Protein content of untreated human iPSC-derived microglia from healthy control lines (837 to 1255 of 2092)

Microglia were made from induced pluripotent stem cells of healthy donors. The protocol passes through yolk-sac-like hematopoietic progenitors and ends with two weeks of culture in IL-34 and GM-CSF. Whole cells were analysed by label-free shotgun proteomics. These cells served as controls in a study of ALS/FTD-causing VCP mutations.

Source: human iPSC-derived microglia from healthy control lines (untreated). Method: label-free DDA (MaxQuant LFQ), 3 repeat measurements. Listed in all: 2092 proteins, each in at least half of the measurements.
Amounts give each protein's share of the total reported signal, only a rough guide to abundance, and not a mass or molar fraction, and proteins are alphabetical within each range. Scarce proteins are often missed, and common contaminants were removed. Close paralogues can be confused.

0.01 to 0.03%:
* AARS1 (Alanine--tRNA ligase, cytoplasmic)
* ABI1 (Abl interactor 1)
* ACAD9 (Complex I assembly factor ACAD9, mitochondrial)
* ACADSB (Short/branched chain specific acyl-CoA dehydrogenase, mitochondrial)
* ACLY (ATP-citrate synthase)
* ACOT1/ACOT2 (Acyl-coenzyme A thioesterase 1)
* ACOT9 (Acyl-coenzyme A thioesterase 9, mitochondrial)
* ACSL3 (Fatty acid CoA ligase Acsl3)
* ACTR1B (Beta-centractin)
* ADAM10 (Disintegrin and metalloproteinase domain-containing protein 10)
* AGA (N(4)-(beta-N-acetylglucosaminyl)-L-asparaginase)
* AGFG1 (Arf-GAP domain and FG repeat-containing protein 1)
* AGK (Acylglycerol kinase, mitochondrial)
* AGPS (Alkyldihydroxyacetonephosphate synthase, peroxisomal)
* AHSA1 (Activator of 90 kDa heat shock protein ATPase homolog 1)
* AIMP1 (Aminoacyl tRNA synthase complex-interacting multifunctional protein 1)
* ALCAM (CD166 antigen)
* ALDH4A1 (Delta-1-pyrroline-5-carboxylate dehydrogenase, mitochondrial)
* ALDH6A1 (Methylmalonate-semialdehyde/malonate-semialdehyde dehydrogenase [acylating], mitochondrial)
* ALYREF (THO complex subunit 4)
* AMDHD2 (N-acetylglucosamine-6-phosphate deacetylase)
* ANKFY1 (Rabankyrin-5)
* ANP32E (Acidic leucine-rich nuclear phosphoprotein 32 family member E)
* AP2A1 (AP-2 complex subunit alpha-1)
* AP2S1 (AP-2 complex subunit sigma)
* AP3M1 (AP-3 complex subunit mu-1)
* APOBR (Apolipoprotein B receptor)
* APPL1 (DCC-interacting protein 13-alpha)
* APRT (Adenine phosphoribosyltransferase)
* ARF4 (ADP-ribosylation factor 4)
* ARHGAP18 (Rho GTPase-activating protein 18)
* ARHGAP25 (Rho GTPase-activating protein 25)
* ARL1 (ADP-ribosylation factor-like protein 1)
* ARL8A (ADP-ribosylation factor-like protein 8A)
* ARMT1 (Damage-control phosphatase ARMT1)
* ARRB2 (Beta-arrestin-2)
* ATG3 (Ubiquitin-like-conjugating enzyme ATG3)
* ATL3 (Atlastin-3)
* BAX (Apoptosis regulator BAX)
* BLVRA (Biliverdin reductase A)
* BRK1 (Protein BRICK1)
* BTF3 (Transcription factor BTF3)
* C1QC (Complement C1q subcomponent subunit C)
* CAB39 (Calcium-binding protein 39)
* CAMK2D (Calcium/calmodulin-dependent protein kinase type II subunit delta)
* CAND1 (Cullin-associated NEDD8-dissociated protein 1)
* CAPRIN1 (Caprin-1)
* CAT (Catalase)
* CBX3 (Chromobox protein homolog 3)
* CCDC22 (Coiled-coil domain-containing protein 22)
* CCDC93 (Coiled-coil domain-containing protein 93)
* CCT7 (T-complex protein 1 subunit eta)
* CD84 (SLAM family member 5)
* CDC42SE2 (CDC42 small effector protein 2)
* CDK5RAP3 (CDK5 regulatory subunit-associated protein 3)
* CDS2 (Phosphatidate cytidylyltransferase 2)
* CHCHD2/CHCHD2P9 (Coiled-coil-helix-coiled-coil-helix domain-containing protein 2)
* CHMP4A (Charged multivesicular body protein 4a)
* CHMP5 (Charged multivesicular body protein 5)
* CLTCL1 (Clathrin heavy chain 2)
* CNN2 (Calponin-2)
* CNP (2',3'-cyclic-nucleotide 3'-phosphodiesterase)
* CNPY3 (Protein canopy homolog 3)
* COLEC12 (Collectin-12)
* COMMD2 (COMM domain-containing protein 2)
* COMMD3 (COMM domain-containing protein 3)
* COMMD6 (COMM domain-containing protein 6)
* COMMD9 (COMM domain-containing protein 9)
* COPB1 (Coatomer subunit beta)
* COPB2 (Coatomer subunit beta')
* COPE (Coatomer subunit epsilon)
* COPG1 (Coatomer subunit gamma-1)
* COX7A2L (Cytochrome c oxidase subunit 7A2-like, mitochondrial)
* CPM (Carboxypeptidase M)
* CPOX (Oxygen-dependent coproporphyrinogen-III oxidase, mitochondrial)
* CPT2 (Carnitine O-palmitoyltransferase 2, mitochondrial)
* CRYL1 (Lambda-crystallin homolog)
* CRYZ (Quinone oxidoreductase)
* CSK (Tyrosine-protein kinase CSK)
* CSMD2 (CUB and sushi domain-containing protein 2)
* CSRP1 (Cysteine and glycine-rich protein 1)
* CYP27A1 (Sterol 26-hydroxylase, mitochondrial)
* CZIB (CXXC motif containing zinc binding protein)
* DARS1 (Aspartate--tRNA ligase, cytoplasmic)
* DCXR (L-xylulose reductase)
* DDX1 (ATP-dependent RNA helicase DDX1)
* DDX19A/DDX19B (ATP-dependent RNA helicase DDX19A)
* DENND10/DENND10P1 (DENN domain-containing protein 10)
* DENR (Density-regulated protein)
* DERA (Deoxyribose-phosphate aldolase)
* DHX9 (ATP-dependent RNA helicase A)
* DNAJC13 (DnaJ homolog subfamily C member 13)
* DNAJC3 (DnaJ homolog subfamily C member 3)
* DNM1L (Dynamin-1-like protein)
* DOCK2 (Dedicator of cytokinesis protein 2)
* DPP3 (Dipeptidyl peptidase 3)
* DYNLL2 (Dynein light chain 2, cytoplasmic)
* DYNLRB1 (Dynein light chain roadblock-type 1)
* EEA1 (Early endosome antigen 1)
* EHD1 (EH domain-containing protein 1)
* EIF2S1 (Eukaryotic translation initiation factor 2 subunit 1)
* EIF2S2 (Eukaryotic translation initiation factor 2 subunit 2)
* EIF2S3/EIF2S3B (Eukaryotic translation initiation factor 2 subunit 3)
* EIF3C/EIF3CL (Eukaryotic translation initiation factor 3 subunit C)
* EIF3D (Eukaryotic translation initiation factor 3 subunit D)
* EIF4E (Eukaryotic translation initiation factor 4E)
* EIF4G1 (Eukaryotic translation initiation factor 4 gamma 1)
* ELMO1 (Engulfment and cell motility protein 1)
* ELOC (Elongin-C)
* EML4 (Echinoderm microtubule-associated protein-like 4)
* EPB41L2 (Band 4.1-like protein 2)
* EPB41L3 (Erythrocyte membrane protein band 4.1 like 3)
* EPS15 (Epidermal growth factor receptor substrate 15)
* ERAP1 (Endoplasmic reticulum aminopeptidase 1)
* ERGIC1 (Endoplasmic reticulum-Golgi intermediate compartment protein 1)
* ERLIN2 (Erlin-2)
* ERO1A (ERO1-like protein alpha)
* ESYT1 (Extended synaptotagmin-1)
* EZR (Ezrin)
* F8A1 (40-kDa huntingtin-associated protein)
* FABP4 (Fatty acid-binding protein, adipocyte)
* FAH (Fumarylacetoacetase)
* FAHD1 (Oxaloacetate tautomerase FAHD1, mitochondrial)
* FAM162A (Protein FAM162A)
* FAM83B (Protein FAM83B)
* FCGBP (IgGFc-binding protein)
* FCGRT (IgG receptor FcRn large subunit p51)
* FECH (Ferrochelatase, mitochondrial)
* FGL2 (Fibroleukin)
* FKBP3 (Peptidyl-prolyl cis-trans isomerase FKBP3)
* FKBP4 (Peptidyl-prolyl cis-trans isomerase FKBP4)
* G3BP1 (Ras GTPase-activating protein-binding protein 1)
* GART (Trifunctional purine biosynthetic protein adenosine-3)
* GBA1 (Lysosomal acid glucosylceramidase)
* GCA (Grancalcin)
* GFM1 (Elongation factor G, mitochondrial)
* GIMAP4 (GTPase IMAP family member 4)
* GLO1 (Lactoylglutathione lyase)
* GLS (Glutaminase kidney isoform, mitochondrial)
* GLUL (Glutamine synthetase)
* GMFB (Glia maturation factor beta)
* GNA13 (Guanine nucleotide-binding protein subunit alpha-13)
* GNG2 (Guanine nucleotide-binding protein G(I)/G(S)/G(O) subunit gamma-2)
* GOLGA5 (Golgin subfamily A member 5)
* GPX4 (Phospholipid hydroperoxide glutathione peroxidase GPX4)
* GSDME (Gasdermin-E)
* GSPT2 (Eukaryotic peptide chain release factor GTP-binding subunit ERF3B)
* GSS (Glutathione synthetase)
* GSTT1 (Glutathione S-transferase theta-1)
* H1-0 (Histone H1.0)
* HACD3 (Very-long-chain (3R)-3-hydroxyacyl-CoA dehydratase 3)
* HAGH (Hydroxyacylglutathione hydrolase, mitochondrial)
* HCK (Tyrosine-protein kinase HCK)
* HDHD5 (Haloacid dehalogenase-like hydrolase domain-containing 5)
* HIBCH (3-hydroxyisobutyryl-CoA hydrolase, mitochondrial)
* HLA-B (HLA class I histocompatibility antigen, B alpha chain)
* HMGA1 (High mobility group protein HMG-I/HMG-Y)
* HNRNPA0 (Heterogeneous nuclear ribonucleoprotein A0)
* HNRNPH2 (Heterogeneous nuclear ribonucleoprotein H2)
* HNRNPH3 (Heterogeneous nuclear ribonucleoprotein H3)
* HNRNPR (Heterogeneous nuclear ribonucleoprotein R)
* HPCAL1/HPCA (Hippocalcin-like protein 1)
* HPRT1 (Hypoxanthine-guanine phosphoribosyltransferase)
* HSD17B11 (Estradiol 17-beta-dehydrogenase 11)
* HYOU1 (Hypoxia up-regulated protein 1)
* IDH3B (Isocitrate dehydrogenase [NAD] subunit beta, mitochondrial)
* IFI16 (Gamma-interferon-inducible protein 16)
* IGF2BP3 (Insulin-like growth factor 2 mRNA-binding protein 3)
* IGF2R (Cation-independent mannose-6-phosphate receptor)
* ILF2 (Interleukin enhancer-binding factor 2)
* ILK (Scaffold protein ILK)
* IMPDH2 (Inosine-5'-monophosphate dehydrogenase 2)
* ISOC2 (Isochorismatase domain-containing protein 2)
* IST1 (IST1 homolog)
* ITGAX (Integrin alpha-X)
* IVD (Isovaleryl-CoA dehydrogenase, mitochondrial)
* KARS1 (Lysine--tRNA ligase)
* KCNAB2 (Voltage-gated potassium channel subunit beta-2)
* KGD4 (Alpha-ketoglutarate dehydrogenase component 4)
* KHDRBS1 (KH domain-containing, RNA-binding, signal transduction-associated protein 1)
* KHSRP (Far upstream element-binding protein 2)
* KIF5B (Kinesin-1 heavy chain)
* KTN1 (Kinectin)
* KYNU (Kynureninase)
* LAMA1 (Laminin subunit alpha-1)
* LAMTOR4 (Ragulator complex protein LAMTOR4)
* LETM1 (Mitochondrial proton/calcium exchanger protein)
* LGALS9 (Galectin-9)
* LPCAT2 (Lysophosphatidylcholine acyltransferase 2)
* LRP1 (Prolow-density lipoprotein receptor-related protein 1)
* LRPAP1 (Alpha-2-macroglobulin receptor-associated protein)
* LRRFIP1 (Leucine-rich repeat flightless-interacting protein 1)
* LYN (Tyrosine-protein kinase Lyn)
* LYPLA1 (Acyl-protein thioesterase 1)
* MANF (Mesencephalic astrocyte-derived neurotrophic factor)
* MAP4 (Microtubule-associated protein 4)
* MAPK10 (Mitogen-activated protein kinase 10)
* MAPKAPK3 (MAP kinase-activated protein kinase 3)
* MCCC1 (Methylcrotonoyl-CoA carboxylase subunit alpha, mitochondrial)
* MCCC2 (Methylcrotonoyl-CoA carboxylase beta chain, mitochondrial)
* MCTS1/MCTS2 (Malignant T-cell-amplified sequence 1)
* MESD (LRP chaperone MESD)
* MICAL1 ([F-actin]-monooxygenase MICAL1)
* MICOS10 (MICOS complex subunit MIC10)
* MLEC (Malectin)
* MNDA (Myeloid cell nuclear differentiation antigen)
* MPC2 (Mitochondrial pyruvate carrier 2)
* MPP1 (55 kDa erythrocyte membrane protein)
* MTAP (S-methyl-5'-thioadenosine phosphorylase)
* MTHFD2 (Bifunctional methylenetetrahydrofolate dehydrogenase/cyclohydrolase, mitochondrial)
* MYH14 (Myosin-14)
* MYLK (Myosin light chain kinase, smooth muscle)
* NAXE (NAD(P)H-hydrate epimerase)
* NCKAP1L (Nck-associated protein 1-like)
* NDUFA2 (NADH dehydrogenase [ubiquinone] 1 alpha subcomplex subunit 2)
* NDUFA5 (NADH dehydrogenase [ubiquinone] 1 alpha subcomplex subunit 5)
* NDUFA7 (NADH dehydrogenase [ubiquinone] 1 alpha subcomplex subunit 7)
* NDUFA8 (NADH dehydrogenase [ubiquinone] 1 alpha subcomplex subunit 8)
* NDUFA9 (NADH dehydrogenase [ubiquinone] 1 alpha subcomplex subunit 9, mitochondrial)
* NDUFB4 (NADH dehydrogenase [ubiquinone] 1 beta subcomplex subunit 4)
* NDUFB6 (NADH dehydrogenase [ubiquinone] 1 beta subcomplex subunit 6)
* NDUFS2 (NADH dehydrogenase [ubiquinone] iron-sulfur protein 2, mitochondrial)
* NDUFS3 (NADH dehydrogenase [ubiquinone] iron-sulfur protein 3, mitochondrial)
* NDUFS5 (NADH dehydrogenase [ubiquinone] iron-sulfur protein 5)
* NDUFV1 (NADH dehydrogenase [ubiquinone] flavoprotein 1, mitochondrial)
* NHLRC3 (NHL repeat-containing protein 3)
* NIBAN2 (Protein Niban 2)
* NID1 (Nidogen-1)
* NIT2 (Omega-amidase NIT2)
* NLN (Neurolysin, mitochondrial)
* NQO2 (Ribosyldihydronicotinamide dehydrogenase [quinone])
* NSFL1C (NSFL1 cofactor p47)
* NUCB1 (Nucleobindin-1)
* OCIAD1 (OCIA domain-containing protein 1)
* OLA1 (Obg-like ATPase 1)
* OTUB1 (Ubiquitin thioesterase OTUB1)
* PARP1 (Poly [ADP-ribose] polymerase 1)
* PDCD10 (Programmed cell death protein 10)
* PEPD (Xaa-Pro dipeptidase)
* PFKP (ATP-dependent 6-phosphofructokinase, platelet type)
* PGRMC2 (Membrane-associated progesterone receptor component 2)
* PHPT1 (14 kDa phosphohistidine phosphatase)
* PIN1/PIN1P1 (Peptidyl-prolyl cis-trans isomerase NIMA-interacting 1)
* PIP4K2A (Phosphatidylinositol 5-phosphate 4-kinase type-2 alpha)
* PITPNA (Phosphatidylinositol transfer protein alpha isoform)
* PITPNB (Phosphatidylinositol transfer protein beta isoform)
* PLA2G7 (Platelet-activating factor acetylhydrolase)
* PLBD1 (Phospholipase B-like 1)
* PLPBP (Pyridoxal phosphate homeostasis protein)
* PNP (Purine nucleoside phosphorylase)
* PNPO (Pyridoxine-5'-phosphate oxidase)
* PPIF (Peptidyl-prolyl cis-trans isomerase F, mitochondrial)
* PPP1R7 (Protein phosphatase 1 regulatory subunit 7)
* PPP2CA/PPP2CB (Serine/threonine-protein phosphatase 2A catalytic subunit alpha isoform)
* PRDX4 (Peroxiredoxin-4)
* PRKACA/PRKACB (cAMP-dependent protein kinase catalytic subunit alpha)
* PRKAR1A (cAMP-dependent protein kinase type I-alpha regulatory subunit)
* PRKAR2A (cAMP-dependent protein kinase type II-alpha regulatory subunit)
* PSMA4 (Proteasome subunit alpha type-4)
* PSMB2 (Proteasome subunit beta type-2)
* PSMB3 (Proteasome subunit beta type-3)
* PSMB4 (Proteasome subunit beta type-4)
* PSMB8 (Proteasome subunit beta type-8)
* PSMD1 (26S proteasome non-ATPase regulatory subunit 1)
* PSMD10 (26S proteasome non-ATPase regulatory subunit 10)
* PSMD11 (26S proteasome non-ATPase regulatory subunit 11)
* PSMD12 (26S proteasome non-ATPase regulatory subunit 12)
* PSMD13 (26S proteasome non-ATPase regulatory subunit 13)
* PSMD2 (26S proteasome non-ATPase regulatory subunit 2)
* PSMD3 (26S proteasome non-ATPase regulatory subunit 3)
* PSMD6 (26S proteasome non-ATPase regulatory subunit 6)
* PTGES2 (Prostaglandin E synthase 2)
* PTGS1 (Prostaglandin G/H synthase 1)
* PTGS2 (Prostaglandin G/H synthase 2)
* PTPA (Serine/threonine-protein phosphatase 2A activator)
* PUDP (Pseudouridine-5'-phosphatase)
* PYGB (Glycogen phosphorylase, brain form)
* QARS1 (Glutamine--tRNA ligase)
* RAB11FIP1 (Rab11 family-interacting protein 1)
* RAB13 (Ras-related protein Rab-13)
* RAB18 (Ras-related protein Rab-18)
* RAB21 (Ras-related protein Rab-21)
* RAB31 (Ras-related protein Rab-31)
* RAB42 (Ras-related protein Rab-42)
* RAB6A (Ras-related protein Rab-6A)
* RAB8A (Ras-related protein Rab-8A)
* RAB8B (Ras-related protein Rab-8B)
* RAB9A (Ras-related protein Rab-9A)
* RAD23B (UV excision repair protein RAD23 homolog B)
* RALB (Ras-related protein Ral-B)
* RALY (RNA-binding protein Raly)
* RARS1 (Arginine--tRNA ligase, cytoplasmic)
* RBM3 (RNA-binding protein 3)
* RCSD1 (CapZ-interacting protein)
* RGS10 (Regulator of G-protein signaling 10)
* RNASET2 (Ribonuclease T2)
* RP2 (Protein XRP2)
* RPE (Ribulose-phosphate 3-epimerase)
* RPL37A (Large ribosomal subunit protein eL43)
* RPN2 (Dolichyl-diphosphooligosaccharide--protein glycosyltransferase subunit 2)
* RPS29 (Small ribosomal subunit protein uS14)
* RRAGC (Ras-related GTP-binding protein C)
* RSU1 (Ras suppressor protein 1)
* S100A9 (Protein S100-A9)
* SAR1A (Small COPII coat GTPase SAR1A)
* SARS1 (Serine--tRNA ligase, cytoplasmic)
* SASH3 (SAM and SH3 domain-containing protein 3)
* SCAMP1 (Secretory carrier-associated membrane protein 1)
* SCAMP2 (Secretory carrier-associated membrane protein 2)
* SCARB1 (Scavenger receptor class B member 1)
* SCO1 (Protein SCO1 homolog, mitochondrial)
* SDSL (Serine dehydratase-like)
* SEC23IP (SEC23-interacting protein)
* SEC31A (Protein transport protein Sec31A)
* SEPTIN11 (Septin-11)
* SH3GL1 (Endophilin-A2)
* SIRPA (Tyrosine-protein phosphatase non-receptor type substrate 1)
* SKP1 (S-phase kinase-associated protein 1)
* SLC25A1 (Tricarboxylate transport protein, mitochondrial)
* SLC25A13 (Electrogenic aspartate/glutamate antiporter SLC25A13, mitochondrial)
* SNCA (Alpha-synuclein)
* SNRPB/SNRPN (Small nuclear ribonucleoprotein-associated proteins B and B')
* SNRPD1 (Small nuclear ribonucleoprotein Sm D1)
* SNRPD2 (Small nuclear ribonucleoprotein Sm D2)
* SNRPD3 (Small nuclear ribonucleoprotein Sm D3)
* SNU13 (NHP2-like protein 1)
* SNX1 (Sorting nexin-1)
* SNX12 (Sorting nexin-12)
* SNX8 (Sorting nexin-8)
* SNX9 (Sorting nexin-9)
* SOAT1 (Sterol O-acyltransferase 1)
* SPCS3 (Signal peptidase complex subunit 3)
* SPNS1 (Protein spinster homolog 1)
* SPPL2A (Signal peptide peptidase-like 2A)
* SPR (Sepiapterin reductase)
* SRP9 (Signal recognition particle 9 kDa protein)
* SRSF1 (Serine/arginine-rich splicing factor 1)
* SSB (Lupus La protein)
* SSR1 (Translocon-associated protein subunit alpha)
* SSR4 (Translocon-associated protein subunit delta)
* STRAP (Serine-threonine kinase receptor-associated protein)
* STX8 (Syntaxin-8)
* STXBP2 (Syntaxin-binding protein 2)
* SUCLA2 (Succinate--CoA ligase [ADP-forming] subunit beta, mitochondrial)
* SUGT1 (Protein SGT1 homolog)
* SWAP70 (Switch-associated protein 70)
* TACC1 (Transforming acidic coiled-coil-containing protein 1)
* TAP1 (Antigen peptide transporter 1)
* TARDBP (TAR DNA-binding protein 43)
* TBC1D15 (TBC1 domain family member 15)
* TBL2 (Transducin beta-like protein 2)
* TCIRG1 (V-type proton ATPase 116 kDa subunit a 3)
* TECR (Very-long-chain enoyl-CoA reductase)
* TFG (Protein TFG)
* TGFBI (Transforming growth factor-beta-induced protein ig-h3)
* TIGAR (Fructose-2,6-bisphosphatase TIGAR)
* TIMM13 (Mitochondrial import inner membrane translocase subunit Tim13)
* TIMM50 (Mitochondrial import inner membrane translocase subunit TIM50)
* TMEM192 (Transmembrane protein 192)
* TMOD3 (Tropomodulin-3)
* TMPO (Lamina-associated polypeptide 2, isoforms beta/gamma)
* TMX1 (Thioredoxin-related transmembrane protein 1)
* TNFAIP8L2 (Tumor necrosis factor alpha-induced protein 8-like protein 2)
* TOMM22 (Mitochondrial import receptor subunit TOM22 homolog)
* TOMM40 (Mitochondrial import receptor subunit TOM40 homolog)
* TPMT (Thiopurine S-methyltransferase)
* TRIM25 (E3 ubiquitin/ISG15 ligase TRIM25)
* TRIM28 (Transcription intermediary factor 1-beta)
* TST (Thiosulfate sulfurtransferase)
* TTN (Titin)
* TTYH3 (Protein tweety homolog 3)
* TWF1 (Twinfilin-1)
* TXNL1 (Thioredoxin-like protein 1)
* TXNRD2 (Thioredoxin reductase 2, mitochondrial)
* TYROBP (TYRO protein tyrosine kinase-binding protein)
* U2AF2 (Splicing factor U2AF 65 kDa subunit)
* UAP1L1 (UDP-N-acetylhexosamine pyrophosphorylase-like protein 1)
* UBA6 (Ubiquitin-like modifier-activating enzyme 6)
* UBE2G2 (Ubiquitin-conjugating enzyme E2 G2)
* UBE2I (SUMO-conjugating enzyme UBC9)
* UBE2L6 (Ubiquitin/ISG15-conjugating enzyme E2 L6)
* UBE2V2 (Ubiquitin-conjugating enzyme E2 variant 2)
* UBXN1 (UBX domain-containing protein 1)
* UFM1 (Ubiquitin-fold modifier 1)
* UGGT1 (UDP-glucose:glycoprotein glucosyltransferase 1)
* UQCRQ (Cytochrome b-c1 complex subunit 8)
* UROD (Uroporphyrinogen decarboxylase)
* USP5 (Ubiquitin carboxyl-terminal hydrolase 5)
* VAPB (Vesicle-associated membrane protein-associated protein B/C)
* VCL (Vinculin)
* VPS13C (Intermembrane lipid transfer protein VPS13C)
* VSIG4 (V-set and immunoglobulin domain-containing protein 4)
* WDFY1 (WD repeat and FYVE domain-containing protein 1)
* WDR91 (WD repeat-containing protein 91)
* XPNPEP1 (Xaa-Pro aminopeptidase 1)
* YARS1 (Tyrosine--tRNA ligase, cytoplasmic)

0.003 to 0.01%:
* ATP2B1 (Plasma membrane calcium-transporting ATPase 1)
* CAMK1 (Calcium/calmodulin-dependent protein kinase type 1)
* CLIP2 (CAP-Gly domain-containing linker protein 2)
* FCHO2 (F-BAR domain only protein 2)
* FUBP3 (Far upstream element-binding protein 3)
* FUS (RNA-binding protein FUS)
* HP1BP3 (Heterochromatin protein 1-binding protein 3)
* IDS (Iduronate 2-sulfatase)
* LXN (Latexin)
* MSR1 (Macrophage scavenger receptor types I and II)
* NCLN (BOS complex subunit NCLN)
* NDUFB8 (NADH dehydrogenase [ubiquinone] 1 beta subcomplex subunit 8, mitochondrial)
* NDUFV2 (NADH dehydrogenase [ubiquinone] flavoprotein 2, mitochondrial)
* PAFAH1B1 (Platelet-activating factor acetylhydrolase IB subunit beta)
* RCN2 (Reticulocalbin-2)
* RTCA (RNA 3'-terminal phosphate cyclase)
* SEC61B (Protein transport protein Sec61 subunit beta)
* SIAE (Sialate O-acetylesterase)
* SNRNP70 (U1 small nuclear ribonucleoprotein 70 kDa)
* SPCS1 (Signal peptidase complex subunit 1)
* SQSTM1 (Sequestosome-1)
* STAB1 (Stabilin-1)
* TIMM44 (Mitochondrial import inner membrane translocase subunit TIM44)